**Canis lupus KH-type splicing regulatory protein (KHSRP) [F6Y140]**

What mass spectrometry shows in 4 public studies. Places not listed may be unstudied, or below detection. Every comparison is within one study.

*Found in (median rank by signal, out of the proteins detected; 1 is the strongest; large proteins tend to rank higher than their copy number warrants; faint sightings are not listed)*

* mammary tumor; rank 260 of 2000 (1 study)
* SI-6 cells (Canis lupus familiaris with Influenza A virus); rank 220 of 1300 (1 study)
* MDCK cells (Canis lupus familiaris with Influenza A virus); rank 220 of 1300 (1 study)
* endothelial colony-forming cells; rank 960 of 7200 (1 study)

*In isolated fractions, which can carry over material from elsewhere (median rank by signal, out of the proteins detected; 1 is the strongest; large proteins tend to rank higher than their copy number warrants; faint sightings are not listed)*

* dog uterine stromal cells, extracellular vesicles; rank 320 of 2200 (1 study)